**Bacteroides thetaiotaomicron BT_3233, Galactose mutarotase-like protein**

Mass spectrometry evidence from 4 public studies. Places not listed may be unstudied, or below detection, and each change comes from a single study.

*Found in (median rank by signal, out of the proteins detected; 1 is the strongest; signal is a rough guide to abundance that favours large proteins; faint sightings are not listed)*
• cultured cells | no. 920 of 1900 (3 studies, 560 to 1100)

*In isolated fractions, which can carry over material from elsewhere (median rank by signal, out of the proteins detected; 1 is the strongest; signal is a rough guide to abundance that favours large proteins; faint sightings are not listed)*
• cultured cells, membranes | no. 320 of 3200 (1 study)

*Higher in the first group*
• mucin vs glucose as sole carbon source, in Bacteroides thetaiotaomicron VPI-5482 cultures in minimal medium: 5.6-fold (n=3)